## Uncharacterized lipoprotein SERP1959 (SERP1959), Staphylococcus epidermidis

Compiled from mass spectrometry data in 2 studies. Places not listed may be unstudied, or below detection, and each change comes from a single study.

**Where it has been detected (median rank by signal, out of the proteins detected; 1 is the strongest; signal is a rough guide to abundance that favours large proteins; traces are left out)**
• cultured cells: #310 of 1600 (1 study)

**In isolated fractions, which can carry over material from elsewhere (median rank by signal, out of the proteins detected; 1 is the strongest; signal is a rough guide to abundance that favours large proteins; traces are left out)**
• cultured cells, culture medium: #21 of 220 (1 study)

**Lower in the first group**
• Staphylococcus epidermidis RP62A cells in stationary phase culture; abfR deletion vs wild type: 1.5× (n=3)